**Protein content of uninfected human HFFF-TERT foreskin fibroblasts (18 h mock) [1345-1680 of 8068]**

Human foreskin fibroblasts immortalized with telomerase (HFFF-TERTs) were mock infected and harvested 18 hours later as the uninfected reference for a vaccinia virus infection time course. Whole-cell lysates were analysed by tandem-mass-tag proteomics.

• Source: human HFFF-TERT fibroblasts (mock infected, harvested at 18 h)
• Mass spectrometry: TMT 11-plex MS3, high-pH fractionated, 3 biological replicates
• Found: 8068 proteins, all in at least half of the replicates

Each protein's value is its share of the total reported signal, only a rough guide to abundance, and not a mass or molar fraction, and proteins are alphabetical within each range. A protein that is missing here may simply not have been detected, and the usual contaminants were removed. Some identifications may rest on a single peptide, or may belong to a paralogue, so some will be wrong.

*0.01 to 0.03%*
• AAK1 – AP2-associated protein kinase 1
• ABCC1 – Multidrug resistance-associated protein 1
• ABCD3 – ATP-binding cassette sub-family D member 3
• ABR – Active breakpoint cluster region-related protein
• ACTR1B – Beta-centractin
• ADA – Adenosine deaminase
• ADGRE5 – Adhesion G protein-coupled receptor E5
• ADK – Adenosine kinase
• ADSS2 – Adenylosuccinate synthetase isozyme 2
• AGL – Glycogen debranching enzyme
• AHCYL2 – Adenosylhomocysteinase 3
• ALDH2 – Aldehyde dehydrogenase, mitochondrial
• ANKRD17 – Ankyrin repeat domain-containing protein 17
• ARFGAP2 – ADP-ribosylation factor GTPase-activating protein 2
• ARFGEF2 – Brefeldin A-inhibited guanine nucleotide-exchange protein 2
• ARHGAP5 – Rho GTPase-activating protein 5
• ARHGEF17 – Rho guanine nucleotide exchange factor 17
• ARIH1 – E3 ubiquitin-protein ligase ARIH1
• ASH2L – Set1/Ash2 histone methyltransferase complex subunit ASH2
• ATP2A3 – Sarcoplasmic/endoplasmic reticulum calcium ATPase 3
• ATP5PD – ATP synthase peripheral stalk subunit d, mitochondrial
• ATP6V1C1 – V-type proton ATPase subunit C 1
• ATP6V1E1 – V-type proton ATPase subunit E 1
• BAG2 – BAG family molecular chaperone regulator 2
• BAIAP2 – BAR/IMD domain-containing adapter protein 2
• BANF1 – Barrier-to-autointegration factor
• BCAP29 – B-cell receptor-associated protein 29
• BCAR1 – Breast cancer anti-estrogen resistance protein 1
• BMS1 – Ribosome biogenesis protein BMS1 homolog
• BOP1 – Ribosome biogenesis protein BOP1
• BRD4 – Bromodomain-containing protein 4
• CAMSAP2 – Calmodulin-regulated spectrin-associated protein 2
• CAT – Catalase
• CBS – Cystathionine beta-synthase
• CBX3 – Chromobox protein homolog 3
• CBX5 – Chromobox protein homolog 5
• CCDC6 – Coiled-coil domain-containing protein 6
• CCDC80 – Coiled-coil domain-containing protein 80
• CDC42 – Cell division control protein 42 homolog
• CDH13 – Cadherin-13
• CDK11B – Cyclin-dependent kinase 11B
• CHMP1A – Charged multivesicular body protein 1a
• COG1 – Conserved oligomeric Golgi complex subunit 1
• COG2 – Conserved oligomeric Golgi complex subunit 2
• COPS5 – COP9 signalosome complex subunit 5
• CPD – Carboxypeptidase D
• CPOX – Oxygen-dependent coproporphyrinogen-III oxidase, mitochondrial
• CPSF6 – Cleavage and polyadenylation specificity factor subunit 6
• CREBBP – CREB-binding protein
• CRYBG3 – Very large A-kinase anchor protein
• CSRP2 – Cysteine and glycine-rich protein 2
• CSTF2T – Cleavage stimulation factor subunit 2 tau variant
• CTR9 – RNA polymerase-associated protein CTR9 homolog
• CTTNBP2NL – CTTNBP2 N-terminal-like protein
• CUL4A – Cullin-4A
• CYFIP1 – Cytoplasmic FMR1-interacting protein 1
• CYFIP2 – Cytoplasmic FMR1-interacting protein 2
• DAP – Death-associated protein 1
• DBI – Acyl-CoA-binding protein
• DDR2 – Discoidin domain-containing receptor 2
• DDX42 – ATP-dependent RNA helicase DDX42
• DDX50 – ATP-dependent RNA helicase DDX50
• DDX54 – ATP-dependent RNA helicase DDX54
• DECR1 – 2,4-dienoyl-CoA reductase [(3E)-enoyl-CoA-producing], mitochondrial
• DHX30 – ATP-dependent RNA helicase DHX30
• DHX36 – ATP-dependent DNA/RNA helicase DHX36
• DICER1 – Endoribonuclease Dicer
• DLAT – Dihydrolipoyllysine-residue acetyltransferase component of pyruvate dehydrogenase complex, mitochondrial
• DLG5 – Disks large homolog 5
• DNAJA1 – DnaJ homolog subfamily A member 1
• DNAJB11 – DnaJ homolog subfamily B member 11
• DNAJB4 – DnaJ homolog subfamily B member 4
• DNAJC8 – DnaJ homolog subfamily C member 8
• DNM3 – Dynamin-3
• DOCK5 – Dedicator of cytokinesis protein 5
• DTYMK – Thymidylate kinase
• DYNLL1 – Dynein light chain 1, cytoplasmic
• ECH1 – Delta(3,5)-Delta(2,4)-dienoyl-CoA isomerase, mitochondrial
• EDC3 – Enhancer of mRNA-decapping protein 3
• EFHD2 – EF-hand domain-containing protein D2
• EIF2AK4 – eIF-2-alpha kinase GCN2
• EIF2D – Eukaryotic translation initiation factor 2D
• EIF3F – Eukaryotic translation initiation factor 3 subunit F
• EIF4E – Eukaryotic translation initiation factor 4E
• ELAC2 – Zinc phosphodiesterase ELAC protein 2
• ELAVL1 – ELAV-like protein 1
• EMD – Emerin
• ENPP1 – Ectonucleotide pyrophosphatase/phosphodiesterase family member 1
• ERGIC3 – Endoplasmic reticulum-Golgi intermediate compartment protein 3
• ERO1A – ERO1-like protein alpha
• ESF1 – ESF1 homolog
• EXOC1 – Exocyst complex component 1
• EXOC5 – Exocyst complex component 5
• FAP – Prolyl endopeptidase FAP
• FKBP3 – Peptidyl-prolyl cis-trans isomerase FKBP3
• FKBP8 – Peptidyl-prolyl cis-trans isomerase FKBP8
• FLOT2 – Flotillin-2
• FNBP1 – Formin-binding protein 1
• FNDC3B – Fibronectin type III domain-containing protein 3B
• FTO – Alpha-ketoglutarate-dependent dioxygenase FTO
• FUS – RNA-binding protein FUS
• GAK – Cyclin-G-associated kinase
• GAPVD1 – GTPase-activating protein and VPS9 domain-containing protein 1
• GFM1 – Elongation factor G, mitochondrial
• GLRX3 – Glutaredoxin-3
• GNAS – Guanine nucleotide-binding protein G(s) subunit alpha isoforms XLas
• GNS – N-acetylglucosamine-6-sulfatase
• GORASP2 – Golgi reassembly-stacking protein 2
• GPATCH8 – G patch domain-containing protein 8
• GRSF1 – G-rich sequence factor 1
• GTF2F1 – General transcription factor IIF subunit 1
• GTF3C1 – General transcription factor 3C polypeptide 1
• GULP1 – PTB domain-containing engulfment adapter protein 1
• H1-0 – Histone H1.0
• H6PD – GDH/6PGL endoplasmic bifunctional protein
• HADH – Hydroxyacyl-coenzyme A dehydrogenase, mitochondrial
• HEBP1 – Heme-binding protein 1
• HERC4 – Probable E3 ubiquitin-protein ligase HERC4
• HMGA1 – High mobility group protein HMG-I/HMG-Y
• HMGN5 – High mobility group nucleosome-binding domain-containing protein 5
• HNRNPH3 – Heterogeneous nuclear ribonucleoprotein H3
• HSD17B10 – 3-hydroxyacyl-CoA dehydrogenase type-2
• HSD17B12 – Very-long-chain 3-oxoacyl-CoA reductase
• HTRA1 – Serine protease HTRA1
• ICAM1 – Intercellular adhesion molecule 1
• IDI1 – Isopentenyl-diphosphate Delta-isomerase 1
• IFIT5 – Interferon-induced protein with tetratricopeptide repeats 5
• IGF2BP1 – Insulin-like growth factor 2 mRNA-binding protein 1
• IPO9 – Importin-9
• IRF2BPL – Probable E3 ubiquitin-protein ligase IRF2BPL
• ITGA11 – Integrin alpha-11
• ITGA2 – Integrin alpha-2
• ITGA3 – Integrin alpha-3
• ITGB3 – Integrin beta-3
• ITGB5 – Integrin beta-5
• ITPRID2 – Protein ITPRID2
• ITSN2 – Intersectin-2
• IVD – Isovaleryl-CoA dehydrogenase, mitochondrial
• JAK1 – Tyrosine-protein kinase JAK1
• JCAD – Junctional cadherin 5-associated protein
• KIF2A – Kinesin-like protein KIF2A
• KLC2 – Kinesin light chain 2
• KPNA1 – Importin subunit alpha-5
• KPNA3 – Importin subunit alpha-4
• KPNA6 – Importin subunit alpha-7
• LDLR – Low-density lipoprotein receptor
• LYAR – Cell growth-regulating nucleolar protein
• MAP1S – Microtubule-associated protein 1S
• MAP7D3 – MAP7 domain-containing protein 3
• MAPK1 – Mitogen-activated protein kinase 1
• MDN1 – Midasin
• MFGE8 – Lactadherin
• MMP14 – Matrix metalloproteinase-14
• MOV10 – Helicase MOV-10
• MTHFD2 – Bifunctional methylenetetrahydrofolate dehydrogenase/cyclohydrolase, mitochondrial
• MTR – Methionine synthase
• MYL9 – Myosin regulatory light polypeptide 9
• MYPN – Myopalladin
• NAA10 – N-alpha-acetyltransferase 10
• NAPA – Alpha-soluble NSF attachment protein
• NCOR1 – Nuclear receptor corepressor 1
• NDRG1 – Protein NDRG1
• NDUFV1 – NADH dehydrogenase [ubiquinone] flavoprotein 1, mitochondrial
• NFAT5 – Nuclear factor of activated T-cells 5
• NFKB1 – Nuclear factor NF-kappa-B p105 subunit
• NFKB2 – Nuclear factor NF-kappa-B p100 subunit
• NHERF1 – Na(+)/H(+) exchange regulatory cofactor NHE-RF1
• NIFK – MKI67 FHA domain-interacting nucleolar phosphoprotein
• NKRF – NF-kappa-B-repressing factor
• NOC3L – Nucleolar complex protein 3 homolog
• NOP14 – Nucleolar protein 14
• NR3C1 – Glucocorticoid receptor
• NRDC – Nardilysin
• NRP1 – Neuropilin-1
• NSD2 – Histone-lysine N-methyltransferase NSD2
• NUCKS1 – Nuclear ubiquitous casein and cyclin-dependent kinase substrate 1
• NUDCD1 – NudC domain-containing protein 1
• NUDT5 – ADP-sugar pyrophosphatase
• NUFIP2 – FMR1-interacting protein NUFIP2
• NUP107 – Nuclear pore complex protein Nup107
• NUP155 – Nuclear pore complex protein Nup155
• NUP50 – Nuclear pore complex protein Nup50
• OAT – Ornithine aminotransferase, mitochondrial
• OSBP – Oxysterol-binding protein 1
• OSBPL3 – Oxysterol-binding protein-related protein 3
• OSBPL8 – Oxysterol-binding protein-related protein 8
• OXCT1 – Succinyl-CoA:3-ketoacid coenzyme A transferase 1, mitochondrial
• OXR1 – Oxidation resistance protein 1
• OXSR1 – Serine/threonine-protein kinase OSR1
• P3H3 – Prolyl 3-hydroxylase 3
• PARN – Poly(A)-specific ribonuclease PARN
• PAWR – PRKC apoptosis WT1 regulator protein
• PCNP – PEST proteolytic signal-containing nuclear protein
• PDHB – Pyruvate dehydrogenase E1 component subunit beta, mitochondrial
• PDIA5 – Protein disulfide-isomerase A5
• PDXDC1 – Pyridoxal-dependent decarboxylase domain-containing protein 1
• PEPD – Xaa-Pro dipeptidase
• PEX19 – Peroxisomal biogenesis factor 19
• PFN2 – Profilin-2
• PI4KA – Phosphatidylinositol 4-kinase alpha
• PITPNA – Phosphatidylinositol transfer protein alpha isoform
• PLAA – Phospholipase A-2-activating protein
• PLCG1 – 1-phosphatidylinositol 4,5-bisphosphate phosphodiesterase gamma-1
• PNPLA6 – Patatin-like phospholipase domain-containing protein 6
• PNPT1 – Polyribonucleotide nucleotidyltransferase 1, mitochondrial
• POLR1A – DNA-directed RNA polymerase I subunit RPA1
• POP1 – Ribonucleases P/MRP protein subunit POP1
• POR – NADPH--cytochrome P450 reductase
• PPIL1 – Peptidyl-prolyl cis-trans isomerase-like 1
• PPP1R21 – Protein phosphatase 1 regulatory subunit 21
• PPP1R7 – Protein phosphatase 1 regulatory subunit 7
• PPP1R9B – Neurabin-2
• PPP2R5D – Serine/threonine-protein phosphatase 2A 56 kDa regulatory subunit delta isoform
• PPP3CA – Protein phosphatase 3 catalytic subunit alpha
• PPP4R1 – Serine/threonine-protein phosphatase 4 regulatory subunit 1
• PPP6R3 – Serine/threonine-protein phosphatase 6 regulatory subunit 3
• PRKACA – cAMP-dependent protein kinase catalytic subunit alpha
• PRKAR1A – cAMP-dependent protein kinase type I-alpha regulatory subunit
• PRKAR2A – cAMP-dependent protein kinase type II-alpha regulatory subunit
• PRP4K – Serine/threonine-protein kinase PRP4 homolog
• PRRC2B – Protein PRRC2B
• PSMA2 – Proteasome subunit alpha type-2
• PSMD5 – 26S proteasome non-ATPase regulatory subunit 5
• PSMD6 – 26S proteasome non-ATPase regulatory subunit 6
• PTBP3 – Polypyrimidine tract-binding protein 3
• PTPN1 – Tyrosine-protein phosphatase non-receptor type 1
• PYCR1 – Pyrroline-5-carboxylate reductase 1, mitochondrial
• RAB11FIP5 – Rab11 family-interacting protein 5
• RAB14 – Ras-related protein Rab-14
• RAB1B – Ras-related protein Rab-1B
• RAD21 – Double-strand-break repair protein rad21 homolog
• RAE1 – mRNA export factor RAE1
• RANBP3 – Ran-binding protein 3
• RAP1B – Ras-related protein Rap-1b
• RB1 – Retinoblastoma-associated protein
• RBBP6 – E3 ubiquitin-protein ligase RBBP6
• RBM26 – RNA-binding protein 26
• REEP5 – Receptor expression-enhancing protein 5
• RPL27A – Large ribosomal subunit protein uL15
• RPL36AL – Ribosomal protein eL42-like
• RPS15 – Small ribosomal subunit protein uS19
• RPS15A – Small ribosomal subunit protein uS8
• RPS25 – Small ribosomal subunit protein eS25
• RPS26 – Small ribosomal subunit protein eS26
• RPS28 – Small ribosomal subunit protein eS28
• SASH1 – SAM and SH3 domain-containing protein 1
• SCARB2 – Lysosome membrane protein 2
• SCYL2 – SCY1-like protein 2
• SDHA – Succinate dehydrogenase [ubiquinone] flavoprotein subunit, mitochondrial
• SDHB – Succinate dehydrogenase [ubiquinone] iron-sulfur subunit, mitochondrial
• SEC13 – Protein SEC13 homolog
• SEC24B – Protein transport protein Sec24B
• SEC24C – Protein transport protein Sec24C
• SEC61A1 – Protein transport protein Sec61 subunit alpha isoform 1
• SEMA3C – Semaphorin-3C
• SET – Protein SET
• SF3A2 – Splicing factor 3A subunit 2
• SF3A3 – Splicing factor 3A subunit 3
• SGTA – Small glutamine-rich tetratricopeptide repeat-containing protein alpha
• SH3BGRL3 – SH3 domain-binding glutamic acid-rich-like protein 3
• SH3KBP1 – SH3 domain-containing kinase-binding protein 1
• SIN3A – Paired amphipathic helix protein Sin3a
• SIPA1L1 – Signal-induced proliferation-associated 1-like protein 1
• SKIC2 – Superkiller complex protein 2
• SLC25A1 – Tricarboxylate transport protein, mitochondrial
• SLC4A1AP – Kanadaptin
• SMARCE1 – SWI/SNF-related matrix-associated actin-dependent regulator of chromatin subfamily E member 1
• SMG1 – Serine/threonine-protein kinase SMG1
• SNRPB – Small nuclear ribonucleoprotein-associated proteins B and B'
• SNRPD3 – Small nuclear ribonucleoprotein Sm D3
• SNX2 – Sorting nexin-2
• SP100 – Nuclear autoantigen Sp-100
• SPARC – SPARC
• SPART – Spartin
• SPECC1 – Cytospin-B
• SRGAP2 – SLIT-ROBO Rho GTPase-activating protein 2
• SRI – Sorcin
• SRPRB – Signal recognition particle receptor subunit beta
• SRSF2 – Serine/arginine-rich splicing factor 2
• SSBP1 – Single-stranded DNA-binding protein, mitochondrial
• STAT2 – Signal transducer and activator of transcription 2
• STIM1 – Stromal interaction molecule 1
• STK38 – Serine/threonine-protein kinase 38
• STUB1 – E3 ubiquitin-protein ligase CHIP
• STXBP3 – Syntaxin-binding protein 3
• SUGP2 – SURP and G-patch domain-containing protein 2
• SYMPK – Symplekin
• SYNJ2 – Synaptojanin-2
• SYNM – Synemin
• TAOK1 – Serine/threonine-protein kinase TAO1
• TAOK3 – Serine/threonine-protein kinase TAO3
• TASOR – Protein TASOR
• TBCB – Tubulin-folding cofactor B
• TFAM – Transcription factor A, mitochondrial
• THOC1 – THO complex subunit 1
• TMEM214 – Transmembrane protein 214
• TMEM263 – Transmembrane protein 263
• TMF1 – TATA element modulatory factor
• TMTC3 – Protein O-mannosyl-transferase TMTC3
• TNRC6B – Trinucleotide repeat-containing gene 6B protein
• TOMM34 – Mitochondrial import receptor subunit TOM34
• TRA2B – Transformer-2 protein homolog beta
• TRIM16 – Tripartite motif-containing protein 16
• TRIP4 – Activating signal cointegrator 1
• TRRAP – Transformation/transcription domain-associated protein
• TTC1 – Tetratricopeptide repeat protein 1
• TUBB2A – Tubulin beta-2A chain
• U2AF2 – Splicing factor U2AF 65 kDa subunit
• UAP1L1 – UDP-N-acetylhexosamine pyrophosphorylase-like protein 1
• UBE2M – NEDD8-conjugating enzyme Ubc12
• UBE3A – Ubiquitin-protein ligase E3A
• UBR5 – E3 ubiquitin-protein ligase UBR5
• UMPS – Uridine 5'-monophosphate synthase
• UPF2 – Regulator of nonsense transcripts 2
• UQCRC1 – Cytochrome b-c1 complex subunit 1, mitochondrial
• USP24 – Ubiquitin carboxyl-terminal hydrolase 24
• USP4 – Ubiquitin carboxyl-terminal hydrolase 4
• VBP1 – Prefoldin subunit 3
• VCAN – Versican core protein
• WAPL – Wings apart-like protein homolog
• WASF2 – Actin-binding protein WASF2
• WASHC4 – WASH complex subunit 4
• WBP11 – WW domain-binding protein 11
• WDR44 – WD repeat-containing protein 44
• WDR70 – WD repeat-containing protein 70
• XAB2 – Pre-mRNA-splicing factor SYF1
• YAP1 – Transcriptional coactivator YAP1
• YBX3 – Y-box-binding protein 3
• YTHDF3 – YTH domain-containing family protein 3
• ZC3H11A – Zinc finger CCCH domain-containing protein 11A
• ZC3H13 – Zinc finger CCCH domain-containing protein 13
• ZC3H14 – Zinc finger CCCH domain-containing protein 14
• ZCCHC8 – Zinc finger CCHC domain-containing protein 8
• ZMYND8 – MYND-type zinc finger-containing chromatin reader ZMYND8
• ZNF326 – DBIRD complex subunit ZNF326
• ZRANB2 – Zinc finger Ran-binding domain-containing protein 2